SNX13 Sorting nexin-13, Homo sapiens

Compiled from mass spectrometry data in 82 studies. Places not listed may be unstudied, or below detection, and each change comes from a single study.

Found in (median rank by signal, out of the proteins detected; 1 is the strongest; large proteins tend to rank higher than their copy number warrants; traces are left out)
• THP-1 macrophages (Homo sapiens with Vaccinia virus) [no. 2400 of 7200 (1 study)]
• pancreatic cancer cells [no. 1900 of 4000 (1 study)]
• CD4+ T cells [no. 1700 of 2700 (1 study)]
• prefrontal cortex [no. 3300 of 8500 (1 study)]
• NB1 cells [no. 3500 of 6700 (1 study)]
• OV231 cells [no. 3700 of 7200 (1 study)]
• BT-20 cells [no. 4100 of 8100 (1 study)]
• Caco-2 cells (Homo sapiens with Severe acute respiratory syndrome coronavirus 2) [no. 3300 of 5200 (1 study)]
• iPSC-derived microglia [no. 3800 of 6700 (2 studies, 3000 to 4500)]
• A549 cells (Homo sapiens with Influenza A virus) [no. 4300 of 8600 (1 study)]
• adrenal gland [no. 3700 of 6300 (1 study)]
• iPSC-derived cardiomyocytes [no. 5000 of 11000 (1 study)]
• Calu-3 cells (Homo sapiens with Severe acute respiratory syndrome coronavirus 2) [no. 4200 of 7400 (1 study)]
• KYSE-270 cells [no. 4500 of 8300 (1 study)]
• pleura [no. 3800 of 5500 (1 study)]
• SK-MEL-28 cells [no. 5300 of 11000 (1 study)]
• MDA-MB-231 cells [no. 5000 of 9400 (1 study)]
• HFFF2 cells (Homo sapiens with Human betaherpesvirus 5) [no. 4300 of 6800 (1 study)]
• N/TERT-1 keratinocytes [no. 4400 of 6900 (1 study)]
• cultured adipocytes [no. 4100 of 6000 (1 study)]
• HEK293T cells [no. 4600 of 7500 (2 studies, 3800 to 5500)]
• NCI-H1568 cells [no. 4500 of 7200 (1 study)]
• DAOY cells [no. 4500 of 7000 (1 study)]
• MIA PaCa-2 cells [no. 4800 of 7800 (2 studies, 3700 to 5800)]
• fibroblasts (Homo sapiens with Human betaherpesvirus 5) [no. 4500 of 6900 (1 study)]
• urothelial cells [no. 4700 of 7500 (1 study)]
• organotypic epidermis [no. 4400 of 6700 (1 study)]
• urothelial cells (Homo sapiens with BK polyomavirus) [no. 4700 of 7500 (1 study)]
• valve interstitial cells [no. 4700 of 7600 (1 study)]
• intestinal organoid monolayers (Homo sapiens with microbial community) [no. 4400 of 6300 (1 study)]
• LS180 cells [no. 5700 of 11000 (1 study)]
• OCI-Ly1 cells [no. 4900 of 7900 (1 study)]
• D283 Med cells [no. 5400 of 9600 (1 study)]
• SNU-C5 cells (Homo sapiens with Escherichia coli) [no. 5300 of 9100 (1 study)]
• SU.86.86 cells [no. 4900 of 7900 (1 study)]
• renal proximal tubular epithelial cells [no. 4800 of 7500 (1 study)]
• COR-L24 cells [no. 5100 of 8500 (1 study)]
• WM239A cells [no. 4700 of 7200 (1 study)]
• SNU-C5 cells [no. 5000 of 8000 (1 study)]
• OV81.2 cells [no. 4800 of 7200 (1 study)]
• Flp-In T-REx 293 cells [no. 5200 of 8300 (1 study)]
• white matter [no. 4700 of 6900 (1 study)]
• iPSC-derived macrophages [no. 5400 of 9100 (1 study)]
• HCT116 cells [no. 5400 of 9000 (2 studies, 4400 to 6400)]
• renal proximal tubular epithelial cells (Homo sapiens with BK polyomavirus) [no. 5000 of 7500 (1 study)]
• fibroblasts (Homo sapiens with Murine respirovirus) [no. 4900 of 7300 (1 study)]
• fibroblasts [no. 4900 of 7300 (1 study)]
• 22Rv1 cells [no. 5000 of 7300 (1 study)]
• IMR-90 cells [no. 5500 of 8800 (1 study)]
• OVCAR-3 cells [no. 5100 of 7300 (1 study)]
• HEK293 cells [no. 5600 of 8700 (3 studies, 5500 to 5800)]
• HT-1080 cells [no. 5600 of 8900 (1 study)]
• TT cells [no. 5400 of 8100 (1 study)]
• mammary xenograft tumor (Homo sapiens with Mus musculus) [no. 5600 of 8300 (1 study)]
• ARPE-19 cells [no. 5700 of 8300 (1 study)]
• lung [no. 5900 of 8800 (1 study)]
• PC-3 cells [no. 6000 of 9000 (1 study)]
• MDA-MB-468 cells [no. 6700 of 11000 (1 study)]
• 1321N1 cells [no. 6900 of 11000 (1 study)]
• Huh7 cells [no. 7400 of 11000 (1 study)]

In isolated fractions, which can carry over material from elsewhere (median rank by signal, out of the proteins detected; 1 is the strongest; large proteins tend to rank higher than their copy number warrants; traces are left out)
• cardiac progenitor cells, extracellular vesicles [no. 310 of 1100 (1 study)]
• PC-3 cells, membranes [no. 700 of 4600 (1 study)]
• HEK293T cells, REEP5-positive ER membrane vesicles [no. 720 of 3700 (1 study)]

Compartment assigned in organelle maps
• Golgi apparatus, including endosome and lysosome [NCI-H322 cells, U251 cells]
• endoplasmic reticulum (UniProt gives early endosome membrane) [HEK293 cells, iNeurons]

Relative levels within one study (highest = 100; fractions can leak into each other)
• central nervous system cancer cell lines 100, biliary tract cancer cell lines 64, upper aerodigestive tract cancer cell lines 57, thyroid cancer cells 54, down to haematopoietic and lymphoid cancer cell lines 24
• HCC1419 cells 100, MDA-MB-157 cells 96, T47D cells 86, BT-20 cells 71, down to HCC1143 cells 55
• A3 cells 100, PEER cells 95, Jurkat cells 83, CCRF-SB cells 82, down to RPMI-8402 cells 39
• fractions of HEK293T cells: REEP5-positive ER membrane vesicles 100, microsomes 16, whole 8

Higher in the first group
• human acute myeloid leukaemia cells | TGS1 knockdown vs control shRNA | quantified only in TGS1 knockdown (n=3)
• 10-week cortical organoids differentiated from human induced pluripotent stem cells vs human induced pluripotent stem cells (UCLiOO017-A-1 line) | cortical organoids (IDMA medium) vs undifferentiated iPSCs | quantified only in IDMA organoid (n=3)
• cultured human cells | STM METTL3 inhibitor vs DMSO | 1.4x (n=4)
• human neural stem cells differentiated in culture for 14 days vs human neural stem cells in culture | 14 days of differentiation (PBS) vs undifferentiated | quantified only in PBS (n=3)
• H9 human embryonic stem cells differentiating into induced neurons by NGN2 induction | day 1 vs day 0 of neuronal differentiation | 1.4x (n=2)
• H9 human embryonic stem cells differentiating into induced neurons by NGN2 induction | day 2 vs day 0 of neuronal differentiation | 1.5x (n=2)
• H9 human embryonic stem cells differentiating into induced neurons by NGN2 induction | day 4 vs day 0 of neuronal differentiation | 1.7x (n=2)
• H9 human embryonic stem cells differentiating into induced neurons by NGN2 induction | day 6 vs day 0 of neuronal differentiation | 1.7x (n=2); this study has 3 more such comparisons
• human iPSC-derived cells carrying doxycycline-inducible NGN2, cultured feeder-free | day 7 of neuronal induction vs undifferentiated iPSCs | 3x (n=3)
• human iPSC-derived cells carrying doxycycline-inducible NGN2, cultured feeder-free | day 14 of neuronal induction vs undifferentiated iPSCs | 3.6x (n=3)
• human induced pluripotent stem cells differentiated into keratinocytes in culture | day 17 of differentiation vs day 0 | 1.9x (n=5)
• human KOLF2.1J iPSCs differentiated into neurons in culture | day 3 of neuronal differentiation vs undifferentiated iPSCs | 1.6x (n=5)
• human Ff-I01 iPSCs differentiated into hepatocyte-like cells in 2D culture | day 9 of differentiation vs day 0 iPSCs | 1.9x (n=3)
• human Ff-I01 iPSCs differentiated into hepatocyte-like cells in 2D culture | day 11 of differentiation vs day 0 iPSCs | 2.7x (n=3)
• human Ff-I01 iPSCs differentiated into hepatocyte-like cells in 2D culture | day 13 of differentiation vs day 0 iPSCs | 3.2x (n=3)
• human Ff-I01 iPSCs differentiated into hepatocyte-like cells in 2D culture | day 17 of differentiation vs day 0 iPSCs | 2.3x (n=2)
• human Ff-I01 iPSCs differentiated into hepatocyte-like cells in 2D culture | day 21 of differentiation vs day 0 iPSCs | 2.2x (n=3)
• immortalized human KM155C25 skeletal muscle satellite cells | differentiation day 1 (24 h) vs proliferating myoblasts (day -1) | 1.4x (n=3)
• immortalized human KM155C25 skeletal muscle satellite cells | differentiation day 2 (48 h) vs proliferating myoblasts (day -1) | 1.5x (n=3)
• immortalized human KM155C25 skeletal muscle satellite cells | differentiation day 3 (72 h) vs proliferating myoblasts (day -1) | 1.7x (n=3)
• immortalized human KM155C25 skeletal muscle satellite cells | differentiation day 4 (96 h) vs proliferating myoblasts (day -1) | 1.5x (n=3)
• human MCF7 breast cancer cells | long-term estrogen-deprived (LTED) vs parental, both serum-starved and unstimulated | 2.6x (n=3)
• human MCF7 breast cancer cells | long-term estrogen-deprived (LTED) cells in their own estrogen-free medium vs parental cells in normal medium | 2.7x (n=3)
• human PaTu-8902 pancreatic cancer cells | 500 nM brequinar (7 days) vs DMSO | 1.4x (n=3)
• human PaTu-8902 pancreatic cancer cells | 5 uM brequinar (7 days) vs DMSO | 1.3x (n=3)
• human PC3 prostate cancer cells vs human RWPE-1 benign prostate epithelial cells | PC3 prostate cancer cells vs benign RWPE-1 cells, both in MEM | 3.2x (n=3)
• human ReNcell neural stem cells differentiated into neurons | day 3 vs day 0 of neuronal induction, 2D culture | 1.8x (n=2)
• human ReNcell neural stem cells differentiated into neurons | day 8 vs day 0 of neuronal induction, 2D culture | 2.3x (n=2)
• human ReNcell neural stem cells differentiated into neurons | day 18 vs day 0 of neuronal induction, 2D culture | 2.3x (n=2)
• human ReNcell neural stem cells differentiated into neurons | day 3 vs day 0 of neuronal induction, 3D culture | 1.4x (n=2); this study has 2 more such comparisons

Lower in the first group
• patient-derived GNS166 glioma stem cells cultured as adherent neural stem cell cultures | 5 µM FRB56 vs untreated | 1.5x (n=4)
• human HCT-116 colon cancer cells | CB093 (24 h) vs DMSO | 1.5x (n=4)
• membrane proteins from human lung adenocarcinoma cell lines | CL1-5 cell line vs CL1-0 cell line | quantified only in CL1-0 (n=3)
• early-stage non-small cell lung cancer tumours | large cell neuroendocrine carcinoma vs adenocarcinoma | 1.3x (n=10)
• tissue-engineered human veins | reconditioning with whole blood vs decellularized | 1.6x (n=15)

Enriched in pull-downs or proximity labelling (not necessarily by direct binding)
• Strep-Tactin pull-downs from human HEK293 Jump-In cells expressing Strep-HA tagged bait | SLC6A8 wild-type pull-down vs GFP alone | quantified only in SLC6A8 WT (n=2)
• streptavidin pull-downs of biotinylated proteins from human HEK293T cells transiently expressing APEX2 fusion proteins | GPER1-APEX2 proximity labelling vs APEX2-NES control | 3x (n=3)
• APEX2 proximity-labelling streptavidin pull-downs from human U2OS Flp-In T-REx cells expressing mitochondria-anchored FRB-FIS1 | APEX2-ULK1-K46I vs APEX2 alone, both tethered to mitochondria | quantified only in ULK1 K46I (n=3)

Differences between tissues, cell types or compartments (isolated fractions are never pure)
• human HEK293T cells expressing cleavable epitope-tagged REEP5 | microsomes vs cell lysate | 1.9x higher (n=3)

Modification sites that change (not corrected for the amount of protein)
• S771 phosphorylation (Q9Y5W8): human cardiac myocytes (HCM) in culture | 10% serum (10 min) vs untreated | 1.5x higher (n=4)
• S771 phosphorylation (Q9Y5W8): human DLD-1 cells | 10% serum (10 min) vs untreated | 9.2x higher (n=4)
• S771 phosphorylation (Q9Y5W8): human HaCaT cells | 10% serum (10 min) vs untreated | 5.2x higher (n=4)
• S771 phosphorylation (Q9Y5W8): human hepatocellular carcinoma cells, phosphopeptide-enriched | glucagon vs vehicle | quantified only in glucagon (n=4)
• S771 phosphorylation (Q9Y5W8): human MIA PaCa-2 cells | 10% serum (10 min) vs untreated | 4.2x higher (n=4)
• S771 phosphorylation (Q9Y5W8): human ML-1 cells | 10% serum (10 min) vs untreated | 1.8x higher (n=4)